CE 12:0

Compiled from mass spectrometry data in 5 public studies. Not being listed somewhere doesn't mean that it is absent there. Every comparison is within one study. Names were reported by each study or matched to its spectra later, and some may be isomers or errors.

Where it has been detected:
  blood plasma (Homo sapiens)	3 studies
  blood serum (Homo sapiens)	1 study

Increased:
  TLR2 ligand (48 h) vs no ligand, both preloaded with acetylated LDL — bone marrow-derived macrophages from male C57BL/6J mice — 1.5x (n=4)
  TLR3 ligand (48 h) vs no ligand, both preloaded with acetylated LDL — bone marrow-derived macrophages from male C57BL/6J mice — 4.1x (n=4)
  TLR4 ligand (48 h) vs no ligand, both preloaded with acetylated LDL — bone marrow-derived macrophages from male C57BL/6J mice — 5.3x (n=4)
  TLR7 ligand (48 h) vs no ligand, both preloaded with acetylated LDL — bone marrow-derived macrophages from male C57BL/6J mice — 4.3x (n=4)
  TLR9 ligand (48 h) vs no ligand, both preloaded with acetylated LDL — bone marrow-derived macrophages from male C57BL/6J mice — 2.1x (n=4)